Chromatin-associated proteome of untreated human U2OS cells (rows 1–268 of 5103)

Wild-type U2OS osteosarcoma cells were left untreated, and their chromatin-bound protein fraction was isolated by subcellular fractionation. The proteins were analysed by label-free data-independent mass spectrometry. This baseline serves as the reference for hydrogen peroxide treatment.

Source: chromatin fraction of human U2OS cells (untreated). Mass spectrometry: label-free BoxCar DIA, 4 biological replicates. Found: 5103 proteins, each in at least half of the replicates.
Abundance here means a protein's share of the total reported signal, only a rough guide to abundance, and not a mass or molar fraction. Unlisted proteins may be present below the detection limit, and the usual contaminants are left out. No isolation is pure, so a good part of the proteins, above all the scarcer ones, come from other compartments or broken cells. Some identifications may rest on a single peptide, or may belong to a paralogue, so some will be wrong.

Actin, cytoplasmic 1 (ACTB/ACTG1/ACTA1): 3.6%, usual location: cytoplasm and cytoskeleton; Histone H4 (H4C1): 3.2%, usual location: nucleus and chromosome; Heterogeneous nuclear ribonucleoprotein U (HNRNPU): 2%, usual location: nucleus and chromosome; Heterogeneous nuclear ribonucleoproteins A2/B1 (HNRNPA2B1): 1.9%, usual location: nucleus and nucleoplasm; Histone H2AX (H2AX): 1.8%, usual location: nucleus and chromosome; Heterogeneous nuclear ribonucleoprotein A1 (HNRNPA1): 1.7%, usual location: nucleus and cytoplasm; Alpha-actinin-4 (ACTN4/ACTN1): 1.7%, usual location: nucleus and cytoplasm; Heterogeneous nuclear ribonucleoprotein K (HNRNPK): 1.6%, usual location: cytoplasm and nucleus; Serine/arginine-rich splicing factor 3 (SRSF3): 1.2%, usual location: nucleus and cytoplasm; Heterogeneous nuclear ribonucleoprotein H3 (HNRNPH3/HNRNPH1/HNRNPH2): 1.1%, usual location: nucleus; Histone H3-7 (H3-7): 1.1%, usual location: nucleus and chromosome; Non-POU domain-containing octamer-binding protein (NONO): 1.1%, usual location: nucleus and nucleolus; Histone H2B type F-S (H2BC12L/H2BC5/H2BC14): 1.1%, usual location: nucleus and chromosome; Heterogeneous nuclear ribonucleoprotein M (HNRNPM): 0.95%, usual location: nucleus and nucleolus; Annexin A2 (ANXA2): 0.94%, usual location: secreted and extracellular space; Probable ATP-dependent RNA helicase DDX5 (DDX5/DDX17): 0.83%, usual location: nucleus and nucleolus; Splicing factor, proline- and glutamine-rich (SFPQ/NONO): 0.77%, usual location: nucleus and cytoplasm; RNA-binding motif protein, X chromosome (RBMX/RBMXL1): 0.75%, usual location: nucleus; Heterogeneous nuclear ribonucleoproteins C1/C2 (HNRNPC): 0.72%, usual location: nucleus; Heterogeneous nuclear ribonucleoprotein R (HNRNPR/SYNCRIP): 0.7%, usual location: nucleus and microsome; Serine/arginine-rich splicing factor 7 (SRSF7): 0.69%, usual location: nucleus and cytoplasm; Prelamin-A/C (LMNA): 0.69%, usual location: nucleus and nucleoplasm; Heterogeneous nuclear ribonucleoprotein L (HNRNPL): 0.65%, usual location: nucleus and nucleoplasm; Interleukin enhancer-binding factor 3 (ILF3): 0.65%, usual location: nucleus and nucleolus.
U1 small nuclear ribonucleoprotein 70 kDa (SNRNP70): 0.65%, usual location: nucleus and nucleoplasm; RNA-binding protein Raly (RALY): 0.64%, usual location: nucleus; Matrin-3 (MATR3): 0.64%, usual location: nucleus; Heterogeneous nuclear ribonucleoprotein A/B (HNRNPAB): 0.64%, usual location: nucleus and cytoplasm; Heterogeneous nuclear ribonucleoprotein A3 (HNRNPA3): 0.63%, usual location: nucleus; Heterogeneous nuclear ribonucleoprotein D-like (HNRNPDL): 0.57%, usual location: nucleus and cytoplasm; ATP-dependent RNA helicase A (DHX9): 0.56%, usual location: nucleus and nucleoplasm; ELAV-like protein 1 (ELAVL1): 0.56%, usual location: cytoplasm and nucleus; RNA-binding motif protein, X-linked-like-2 (RBMXL2/RBMX/RBMXL1): 0.51%, usual location: nucleus; Filamin-A (FLNA): 0.5%, usual location: cytoplasm and cell cortex; Heterogeneous nuclear ribonucleoprotein F (HNRNPF): 0.49%, usual location: nucleus and nucleoplasm; Splicing factor 3B subunit 1 (SF3B1): 0.48%, usual location: nucleus; ATP-dependent RNA helicase DDX39A (DDX39A/DDX39B): 0.46%, usual location: nucleus and cytoplasm; Serine/arginine-rich splicing factor 4 (SRSF4/SRSF5/SRSF6): 0.45%, usual location: nucleus; Galectin-1 (LGALS1): 0.44%, usual location: secreted and extracellular space; Serine/arginine-rich splicing factor 1 (SRSF1): 0.43%, usual location: cytoplasm and nucleus; Alpha-actinin-1 (ACTN1): 0.43%, usual location: cytoplasm and cytoskeleton; RNA-binding protein FUS (FUS/TAF15): 0.43%, usual location: nucleus; Heterogeneous nuclear ribonucleoprotein Q (SYNCRIP): 0.4%, usual location: cytoplasm and microsome; Nucleolar RNA helicase 2 (DDX21): 0.39%, usual location: nucleus and nucleolus; Heterogeneous nuclear ribonucleoprotein D0 (HNRNPD): 0.39%, usual location: nucleus and cytoplasm; DNA topoisomerase 2-alpha (TOP2A): 0.39%, usual location: cytoplasm and nucleus; Serine/arginine-rich splicing factor 6 (SRSF6): 0.39%, usual location: nucleus; Ezrin (EZR/MSN/RDX): 0.35%, usual location: apical cell membrane and cell projection.
KH domain-containing, RNA-binding, signal transduction-associated protein 1 (KHDRBS1): 0.34%, usual location: nucleus and cytoplasm; Eukaryotic initiation factor 4A-III (EIF4A3): 0.34%, usual location: nucleus and cytoplasm; Heterogeneous nuclear ribonucleoprotein H (HNRNPH1/HNRNPF/HNRNPH2): 0.33%, usual location: nucleus and nucleoplasm; Scaffold attachment factor B2 (SAFB2/SAFB): 0.31%, usual location: cytoplasm and nucleus; Protein mago nashi homolog (MAGOH/MAGOHB): 0.31%, usual location: nucleus and cytoplasm; Peptidyl-prolyl cis-trans isomerase B (PPIB): 0.3%, usual location: virion and endoplasmic reticulum; Peptidyl-prolyl cis-trans isomerase A (PPIA): 0.3%, usual location: cytoplasm and secreted; Pre-mRNA-processing factor 19 (PRPF19): 0.28%, usual location: nucleus and nucleoplasm; RNA-binding protein with serine-rich domain 1 (RNPS1): 0.28%, usual location: nucleus and cytoplasm; Splicing factor 3B subunit 2 (SF3B2): 0.28%, usual location: nucleus; Elongation factor 1-delta (EEF1D): 0.27%, usual location: nucleus; Splicing factor 3B subunit 3 (SF3B3): 0.26%, usual location: nucleus; Spectrin beta chain, non-erythrocytic 1 (SPTBN1): 0.25%, usual location: cytoplasm and cytoskeleton; Spliceosome RNA helicase DDX39B (DDX39B): 0.25%, usual location: nucleus and cytoplasm; Serine/arginine-rich splicing factor 2 (SRSF2/SRSF8): 0.24%, usual location: nucleus and nucleoplasm; KH domain-containing, RNA-binding, signal transduction-associated protein 3 (KHDRBS3/KHDRBS1): 0.24%, usual location: nucleus; Spectrin alpha chain, non-erythrocytic 1 (SPTAN1): 0.24%, usual location: cytoplasm and cytoskeleton; Polyadenylate-binding protein 2 (PABPN1): 0.24%, usual location: nucleus and cytoplasm; Scaffold attachment factor B1 (SAFB): 0.23%, usual location: nucleus; ATP-dependent RNA helicase DHX15 (DHX15): 0.23%, usual location: nucleus and nucleolus; Probable ATP-dependent RNA helicase DDX17 (DDX17): 0.22%, usual location: nucleus and nucleolus; Splicing factor U2AF 65 kDa subunit (U2AF2): 0.22%, usual location: nucleus; Heat shock cognate 71 kDa protein (HSPA8): 0.22%, usual location: cytoplasm and melanosome; GTP-binding nuclear protein Ran (RAN): 0.21%, usual location: nucleus and cytoplasm.
DNA topoisomerase 1 (TOP1): 0.21%, usual location: nucleus and nucleolus; Polyadenylate-binding protein 1 (PABPC1): 0.2%, usual location: cytoplasm and stress granule; Coronin-1C (CORO1C): 0.2%, usual location: cell membrane and cell projection; X-ray repair cross-complementing protein 5 (XRCC5): 0.2%, usual location: nucleus and nucleolus; Histone-binding protein RBBP4 (RBBP4/RBBP7): 0.19%, usual location: nucleus and chromosome; Drebrin (DBN1): 0.19%, usual location: cytoplasm and cell projection; Elongation factor 1-beta (EEF1B2): 0.19%; Putative small nuclear ribonucleoprotein G-like protein 15 (SNRPGP15/SNRPG): 0.19%, usual location: nucleus; Serine/threonine-protein phosphatase PP1-gamma catalytic subunit (PPP1CC/PPP1CA/PPP1CB): 0.19%, usual location: cytoplasm and nucleus; 116 kDa U5 small nuclear ribonucleoprotein component (EFTUD2): 0.18%, usual location: nucleus; Nucleolin (NCL): 0.18%, usual location: nucleus and nucleolus; RNA-binding protein 3 (RBM3): 0.18%, usual location: nucleus and cytoplasm; Filamin-C (FLNC): 0.18%, usual location: cytoplasm and membrane; RNA 2'-O-methyltransferase FBLL1 (FBLL1): 0.18%, usual location: nucleus and nucleolus; Heterogeneous nuclear ribonucleoprotein A0 (HNRNPA0): 0.18%, usual location: nucleus; Filamin-B (FLNB/FLNA/FLNC): 0.18%, usual location: cytoplasm and cell cortex; U5 small nuclear ribonucleoprotein 200 kDa helicase (SNRNP200): 0.18%, usual location: nucleus; Heterogeneous nuclear ribonucleoprotein H2 (HNRNPH2): 0.17%, usual location: nucleus and nucleoplasm; Splicing factor 3B subunit 6 (SF3B6): 0.17%, usual location: nucleus; Glyceraldehyde-3-phosphate dehydrogenase (GAPDH): 0.17%, usual location: cytoplasm and cytosol; RNA-binding protein 39 (RBM39): 0.16%, usual location: nucleus; Poly [ADP-ribose] polymerase 1 (PARP1): 0.16%, usual location: chromosome and nucleus; Histone H3.3 (H3-3A): 0.16%, usual location: nucleus and chromosome; SWI/SNF-related matrix-associated actin-dependent regulator of chromatin subfamily A member 5 (SMARCA5/SMARCA1): 0.16%, usual location: nucleus and chromosome.
Bcl-2-associated transcription factor 1 (BCLAF1): 0.15%, usual location: cytoplasm and nucleus; Cleavage and polyadenylation specificity factor subunit 5 (NUDT21): 0.15%, usual location: nucleus and cytoplasm; RNA-binding protein 14 (RBM14): 0.15%, usual location: nucleus and nucleolus; Apoptotic chromatin condensation inducer in the nucleus (ACIN1): 0.15%, usual location: nucleus and nucleoplasm; Thyroid hormone receptor-associated protein 3 (THRAP3): 0.15%, usual location: nucleus and nucleoplasm; Serine/arginine-rich splicing factor 9 (SRSF9): 0.15%, usual location: nucleus; Procollagen galactosyltransferase 1 (COLGALT1): 0.14%, usual location: endoplasmic reticulum; T-complex protein 1 subunit theta (CCT8): 0.14%, usual location: cytoplasm and cytoskeleton; FACT complex subunit SPT16 (SUPT16H): 0.14%, usual location: nucleus and chromosome; Elongation factor 2 (EEF2/EFTUD2): 0.14%, usual location: cytoplasm and nucleus; Nucleolar protein 56 (NOP56): 0.14%, usual location: nucleus and nucleolus; X-ray repair cross-complementing protein 6 (XRCC6): 0.14%, usual location: nucleus and chromosome; FACT complex subunit SSRP1 (SSRP1): 0.14%, usual location: nucleus and nucleolus; Pre-mRNA-processing-splicing factor 8 (PRPF8): 0.14%, usual location: nucleus; Large ribosomal subunit protein uL18 (RPL5): 0.14%, usual location: cytoplasm and nucleus; Histone deacetylase 1 (HDAC1/HDAC2): 0.14%, usual location: nucleus; Serrate RNA effector molecule homolog (SRRT): 0.14%, usual location: nucleus and nucleoplasm; Eukaryotic initiation factor 4A-I (EIF4A1/EIF4A2): 0.13%, usual location: cytoplasm and perinuclear region; RNA-binding protein 4B (RBM4B/RBM4): 0.13%, usual location: nucleus and nucleolus; Heterogeneous nuclear ribonucleoprotein U-like protein 2 (HNRNPUL2): 0.13%, usual location: nucleus; H/ACA ribonucleoprotein complex subunit DKC1 (DKC1): 0.13%, usual location: nucleus and nucleolus; 28S rRNA (cytosine(4447)-C(5))-methyltransferase (NOP2): 0.12%, usual location: nucleus and nucleolus; Splicing factor U2AF 35 kDa subunit (U2AF1): 0.12%, usual location: nucleus; Histone H1.4 (H1-4/H1-2): 0.12%, usual location: nucleus and chromosome.
Tyrosine-protein kinase BAZ1B (BAZ1B): 0.12%, usual location: nucleus; Pre-mRNA-splicing factor 38A (PRPF38A): 0.12%, usual location: nucleus; Multifunctional procollagen lysine hydroxylase and glycosyltransferase LH3 (PLOD3): 0.12%, usual location: rough endoplasmic reticulum and endoplasmic reticulum; LIM domain and actin-binding protein 1 (LIMA1): 0.12%, usual location: cytoplasm and cell junction; Large ribosomal subunit protein uL5 (RPL11): 0.12%, usual location: nucleus and nucleolus; Elongation factor 1-gamma (EEF1G): 0.12%; Splicing factor 3A subunit 3 (SF3A3): 0.12%, usual location: nucleus; Cleavage and polyadenylation specificity factor subunit 6 (CPSF6): 0.12%, usual location: nucleus and nucleoplasm; Ribosome biogenesis regulatory protein homolog (RRS1): 0.11%, usual location: nucleus and nucleolus; Chromodomain-helicase-DNA-binding protein 4 (CHD4): 0.11%, usual location: nucleus and cytoplasm; Nucleoprotein TPR (TPR): 0.11%, usual location: nucleus and nuclear pore complex; Splicing factor 3A subunit 1 (SF3A1): 0.11%, usual location: nucleus; SWI/SNF-related matrix-associated actin-dependent regulator of chromatin subfamily B member 1 (SMARCB1): 0.11%, usual location: nucleus; AP-2 complex subunit sigma (AP2S1): 0.11%, usual location: cell membrane and membrane; Nucleolar protein 58 (NOP58): 0.11%, usual location: nucleus and nucleolus; U2 small nuclear ribonucleoprotein A' (SNRPA1): 0.11%, usual location: nucleus; Actin, alpha skeletal muscle (ACTA1): 0.11%, usual location: cytoplasm and cytoskeleton; Endoplasmic reticulum chaperone BiP (HSPA5/HSPA8/HSPA2): 0.11%, usual location: endoplasmic reticulum and melanosome; ATP-dependent RNA helicase DDX3X (DDX3X): 0.11%, usual location: cell membrane and nucleus; GATA zinc finger domain-containing protein 1 (GATAD1): 0.1%, usual location: nucleus; PDZ and LIM domain protein 7 (PDLIM7): 0.1%, usual location: cytoplasm and cytoskeleton; WD40 repeat-containing protein SMU1 (SMU1): 0.1%, usual location: cytoplasm and nucleus; Serine/threonine-protein phosphatase PP1-alpha catalytic subunit (PPP1CA): 0.1%, usual location: cytoplasm and nucleus; Double-stranded RNA-specific adenosine deaminase (ADAR): 0.1%, usual location: cytoplasm and nucleus.
Structural maintenance of chromosomes protein 1A (SMC1A): 0.1%, usual location: nucleus and chromosome; Tropomyosin alpha-3 chain (TPM3/TPM2/TPM1/…): 0.1%, usual location: cytoplasm and cytoskeleton; DNA damage-binding protein 1 (DDB1): 0.1%, usual location: cytoplasm and nucleus; ATP-dependent RNA helicase DDX50 (DDX50/DDX21): 0.1%, usual location: nucleus and nucleolus; Prohibitin 1 (PHB1): 0.1%, usual location: mitochondrion and nucleus; U5 small nuclear ribonucleoprotein 40 kDa protein (SNRNP40): 0.1%, usual location: nucleus; Histone H2A type 2-B (H2AC21): 0.099%, usual location: nucleus and chromosome; Polynucleotide 5'-hydroxyl-kinase NOL9 (NOL9): 0.099%, usual location: nucleus and nucleolus; Cell division cycle 5-like protein (CDC5L): 0.099%, usual location: nucleus and cytoplasm; Clathrin heavy chain 1 (CLTC): 0.098%, usual location: cytoplasmic vesicle membrane and membrane; RNA-binding protein FXR1 (FXR1/FXR2/FMR1): 0.097%, usual location: cytoplasm and cytoplasmic ribonucleoprotein granule; Splicing factor 3A subunit 2 (SF3A2): 0.097%, usual location: nucleus; Interleukin enhancer-binding factor 2 (ILF2): 0.097%, usual location: nucleus and nucleolus; Proliferating cell nuclear antigen (PCNA): 0.097%, usual location: nucleus; Double-strand-break repair protein rad21 homolog (RAD21): 0.096%, usual location: nucleus and chromosome; 5'-3' exoribonuclease 2 (XRN2): 0.094%, usual location: nucleus and nucleolus; Procollagen-lysine,2-oxoglutarate 5-dioxygenase 1 (PLOD1): 0.092%, usual location: rough endoplasmic reticulum membrane; Serine/threonine-protein phosphatase PP1-beta catalytic subunit (PPP1CB): 0.092%, usual location: cytoplasm and nucleus; Spectrin beta chain, non-erythrocytic 2 (SPTBN2/SPTB/SPTBN1): 0.092%, usual location: cytoplasm and cytoskeleton; Large ribosomal subunit protein eL22 (RPL22): 0.091%, usual location: cytoplasm; RNA-binding protein 8A (RBM8A): 0.091%, usual location: nucleus and cytoplasm; DAZ-associated protein 1 (DAZAP1): 0.091%, usual location: cytoplasm and nucleus; Small ribosomal subunit protein uS2 (RPSA): 0.091%, usual location: cell membrane and cytoplasm; U6 snRNA-associated Sm-like protein LSm3 (LSM3): 0.089%, usual location: nucleus.
Small ribosomal subunit protein RACK1 (RACK1): 0.089%, usual location: cell membrane and cytoplasm; AP-2 complex subunit mu (AP2M1): 0.089%, usual location: cell membrane and membrane; NHP2-like protein 1 (SNU13): 0.089%, usual location: nucleus and nucleolus; SNW domain-containing protein 1 (SNW1): 0.088%, usual location: nucleus; Lamin-B1 (LMNB1): 0.087%, usual location: nucleus; Collagen alpha-1(I) chain (COL1A1): 0.086%, usual location: secreted and extracellular space; Mitotic checkpoint protein BUB3 (BUB3): 0.085%, usual location: nucleus and chromosome; Actin-related protein 2 (ACTR2): 0.085%, usual location: cytoplasm and cytoskeleton; Exosome RNA helicase MTR4 (MTREX): 0.085%, usual location: nucleus and nucleoplasm; Transcription intermediary factor 1-beta (TRIM28): 0.085%, usual location: nucleus; Clathrin heavy chain 2 (CLTCL1/CLTC): 0.085%, usual location: cytoplasmic vesicle membrane and membrane; RNA-binding protein 25 (RBM25): 0.085%, usual location: nucleus and cytoplasm; Pinin (PNN): 0.084%, usual location: nucleus and cell junction; Calcium homeostasis endoplasmic reticulum protein (CHERP): 0.083%, usual location: cytoplasm and perinuclear region; Transformer-2 protein homolog alpha (TRA2A): 0.083%, usual location: nucleus; Zinc finger RNA-binding protein (ZFR): 0.082%, usual location: nucleus and cytoplasm; Ubiquitin-like protein 5 (UBL5): 0.082%, usual location: cytoplasm and nucleus; Protein Red (IK): 0.082%, usual location: nucleus and nucleoplasm; Vimentin (VIM): 0.082%, usual location: cytoplasm and cytoskeleton; Elongation factor 1-alpha 2 (EEF1A2): 0.082%, usual location: endoplasmic reticulum; U3 small nucleolar ribonucleoprotein protein IMP3 (IMP3): 0.082%, usual location: nucleus and nucleolus; Coiled-coil domain-containing protein 171 (CCDC171): 0.081%; pre-mRNA 3' end processing protein WDR33 (WDR33): 0.081%, usual location: nucleus; Cleavage and polyadenylation specificity factor subunit 7 (CPSF7): 0.081%, usual location: nucleus and cytoplasm.
Cell division cycle and apoptosis regulator protein 1 (CCAR1): 0.081%, usual location: cytoplasm and perinuclear region; Nuclear pore complex protein Nup93 (NUP93): 0.08%, usual location: nucleus and nuclear pore complex; Serine/arginine-rich splicing factor 10 (SRSF10): 0.079%, usual location: nucleus and cytoplasm; T-complex protein 1 subunit zeta (CCT6A): 0.079%, usual location: cytoplasm; Metastasis-associated protein MTA2 (MTA2): 0.078%, usual location: nucleus; YLP motif-containing protein 1 (YLPM1): 0.078%, usual location: nucleus; Histone H2A.Z (H2AZ1/H2AZ2): 0.077%, usual location: nucleus and chromosome; Moesin (MSN): 0.077%, usual location: cell membrane and cytoplasm; Core histone macro-H2A.1 (MACROH2A1): 0.076%, usual location: nucleus and chromosome; TAR DNA-binding protein 43 (TARDBP): 0.076%, usual location: nucleus and cytoplasm; U2 snRNP-associated SURP motif-containing protein (U2SURP): 0.075%, usual location: nucleus; Single-stranded DNA-binding protein, mitochondrial (SSBP1): 0.075%, usual location: mitochondrion; PALM2-AKAP2 fusion protein (PALM2AKAP2): 0.075%, usual location: apical cell membrane; Prohibitin-2 (PHB2): 0.075%, usual location: mitochondrion and cytoplasm; rRNA 2'-O-methyltransferase fibrillarin (FBL): 0.074%, usual location: nucleus and nucleolus; Heat shock protein HSP 90-beta (HSP90AB1): 0.074%, usual location: cytoplasm and melanosome; SWI/SNF complex subunit SMARCC2 (SMARCC2/SMARCC1): 0.074%, usual location: nucleus; Nucleolar complex protein 2 homolog (NOC2L): 0.074%, usual location: nucleus and nucleoplasm; Structure-specific endonuclease subunit SLX4 (SLX4): 0.074%, usual location: nucleus; Transformer-2 protein homolog beta (TRA2B): 0.074%, usual location: nucleus; RNA-binding protein 5 (RBM5/RBM10): 0.073%, usual location: nucleus; AP-2 complex subunit alpha-1 (AP2A1): 0.073%, usual location: cell membrane and membrane; Pre-mRNA-processing factor 40 homolog A (PRPF40A): 0.073%, usual location: nucleus; SAFB-like transcription modulator (SLTM): 0.073%, usual location: nucleus.
Barrier-to-autointegration factor (BANF1): 0.073%, usual location: nucleus and chromosome; Protein S100-A10 (S100A10): 0.073%; DNA topoisomerase 2-beta (TOP2B): 0.073%, usual location: nucleus and nucleolus; Large ribosomal subunit protein eL14 (RPL14): 0.073%, usual location: cytoplasm; Structural maintenance of chromosomes protein 3 (SMC3): 0.072%, usual location: nucleus and chromosome; ADP/ATP translocase 2 (SLC25A5/SLC25A4/SLC25A6): 0.072%, usual location: mitochondrion and membrane; Septin-6 (SEPTIN6/SEPTIN8/SEPTIN11): 0.072%, usual location: cytoplasm and cytoskeleton; Serpin H1 (SERPINH1): 0.071%, usual location: endoplasmic reticulum; Nuclear mitotic apparatus protein 1 (NUMA1): 0.071%, usual location: nucleus and nucleoplasm; Small ribosomal subunit protein uS4 (RPS9): 0.071%, usual location: cytoplasm and nucleus; Nuclear receptor coactivator 5 (NCOA5): 0.071%, usual location: nucleus; Ras-related C3 botulinum toxin substrate 1 (RAC1): 0.071%, usual location: cell membrane and melanosome; DNA-directed RNA polymerases I, II, and III subunit RPABC1 (POLR2E): 0.07%, usual location: nucleus and nucleolus; Heterogeneous nuclear ribonucleoprotein U-like protein 1 (HNRNPUL1): 0.07%, usual location: nucleus; ATP-dependent RNA helicase DDX42 (DDX42): 0.07%, usual location: cytoplasm and nucleus; Chromodomain-helicase-DNA-binding protein 3 (CHD3/CHD4): 0.07%, usual location: nucleus and pml body; Histone deacetylase 2 (HDAC2): 0.07%, usual location: nucleus and cytoplasm; Paraspeckle component 1 (PSPC1): 0.069%, usual location: nucleus and nucleolus; Pre-mRNA-splicing factor SPF27 (BCAS2): 0.069%, usual location: nucleus and nucleolus; Histone H2A type 1-B/E (H2AC4/H2AC11/H2AC7/…): 0.069%, usual location: nucleus and chromosome; Transcription elongation factor SPT6 (SUPT6H): 0.068%, usual location: nucleus; Actin-like protein 6A (ACTL6A): 0.068%, usual location: nucleus; Regulator of chromosome condensation (RCC1): 0.067%, usual location: nucleus and chromosome; WD repeat-containing protein 1 (WDR1): 0.067%, usual location: cytoplasm and cytoskeleton.
Small ribosomal subunit protein eS1 (RPS3A): 0.066%, usual location: cytoplasm and nucleus; Tropomyosin alpha-1 chain (TPM1): 0.066%, usual location: cytoplasm and cytoskeleton; DNA-directed RNA polymerase II subunit RPB1 (POLR2A): 0.066%, usual location: nucleus and cytoplasm; Myosin-9 (MYH9): 0.065%, usual location: cytoplasm and cytoskeleton; Chromobox protein homolog 1 (CBX1): 0.065%, usual location: nucleus; Protein RRP5 homolog (PDCD11): 0.065%, usual location: nucleus and nucleolus; Cleavage and polyadenylation specificity factor subunit 1 (CPSF1): 0.065%, usual location: nucleus and nucleoplasm; U3 small nucleolar RNA-interacting protein 2 (RRP9): 0.065%, usual location: nucleus and nucleolus; Cell cycle and apoptosis regulator protein 2 (CCAR2): 0.064%, usual location: nucleus and cytoplasm; Pre-mRNA 3'-end-processing factor FIP1 (FIP1L1): 0.064%, usual location: nucleus; RNA helicase aquarius (AQR): 0.064%, usual location: nucleus and nucleoplasm; Small ribosomal subunit protein eS8 (RPS8): 0.063%, usual location: cytoplasm and membrane; Nucleolar protein 6 (NOL6): 0.062%, usual location: nucleus and nucleolus; G-rich sequence factor 1 (GRSF1): 0.062%, usual location: mitochondrion and cytoplasm; Probable ATP-dependent RNA helicase DDX27 (DDX27): 0.062%, usual location: nucleus and nucleolus; Serine hydroxymethyltransferase, mitochondrial (SHMT2): 0.062%, usual location: mitochondrion and cytoplasm; Myb-binding protein 1A (MYBBP1A): 0.062%, usual location: cytoplasm and nucleus; Ras-related protein Rab-15 (RAB15): 0.061%, usual location: cell membrane; Transcription elongation regulator 1 (TCERG1): 0.061%, usual location: nucleus; Keratin, type II cytoskeletal 8 (KRT8): 0.06%, usual location: cytoplasm and nucleus; Peptidyl-prolyl cis-trans isomerase-like 1 (PPIL1): 0.06%, usual location: nucleus; Luc7-like protein 3 (LUC7L3): 0.06%, usual location: nucleus; N-alpha-acetyltransferase 15, NatA auxiliary subunit (NAA15): 0.059%, usual location: cytoplasm and nucleus; DNA-directed RNA polymerase II subunit RPB3 (POLR2C): 0.059%, usual location: nucleus.
Nucleophosmin (NPM1): 0.059%, usual location: nucleus and nucleolus; Cleavage stimulation factor subunit 3 (CSTF3): 0.058%, usual location: nucleus; Serine/arginine-rich splicing factor 5 (SRSF5): 0.058%, usual location: nucleus; Methionine aminopeptidase 1 (METAP1): 0.058%, usual location: cytoplasm.

Core histones, hnRNPs, SR splicing factors and nuclear matrix proteins such as matrin-3 and lamin A/C lead the list. Actin, alpha-actinins and filamin A show that some cytoskeleton co-sediments with chromatin.